## Oryza sativa SDH4 – Succinate dehydrogenase subunit 4, mitochondrial

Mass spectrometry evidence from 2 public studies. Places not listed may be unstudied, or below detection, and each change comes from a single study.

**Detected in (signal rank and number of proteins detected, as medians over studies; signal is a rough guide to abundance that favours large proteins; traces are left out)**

• seed: no. 1700 of 6000 (1 study)
• leaf: no. 3700 of 7700 (2 studies, 3100 to 4300)

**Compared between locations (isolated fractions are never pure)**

• Oryza sativa; seed vs leaf: 3.6x higher (n=3)